# Triacylglycerol species in day-2 adult Caenorhabditis elegans after tif-IA RNAi

C. elegans were raised for two generations on bacteria expressing double-stranded RNA against tif-IA or a control sequence, and whole young adults were collected on day 2 of adulthood. TIF-IA, the worm homologue of RRN3, recruits RNA polymerase I to ribosomal DNA promoters, so its depletion reduces pre-rRNA synthesis and ribosome production. Triacylglycerol species were measured by targeted LC-MS/MS.

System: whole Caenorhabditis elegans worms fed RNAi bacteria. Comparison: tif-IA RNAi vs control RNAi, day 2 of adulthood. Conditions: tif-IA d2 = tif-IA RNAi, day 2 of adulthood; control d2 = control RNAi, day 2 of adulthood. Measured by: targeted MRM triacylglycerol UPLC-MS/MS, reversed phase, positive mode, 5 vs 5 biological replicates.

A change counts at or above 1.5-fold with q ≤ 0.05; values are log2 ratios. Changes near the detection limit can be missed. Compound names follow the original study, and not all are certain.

Of 45 compounds tested, none was higher and 2 lower in “tif-IA d2” than in “control d2”.

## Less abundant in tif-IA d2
TG 16:0_16:0_20:3: -0.8, 5/5 agree, q=0.008; TG 16:0_18:0_20:4: -0.7, 5/5 agree, q=0.03.

At this young age two species are lower, each pairing saturated chains with a C20 polyunsaturated acid. The 16:0/18:0/20:4 species stays lower in tif-IA worms on days 6 and 12 as well, while 16:0/16:0/20:3 no longer differs later in life.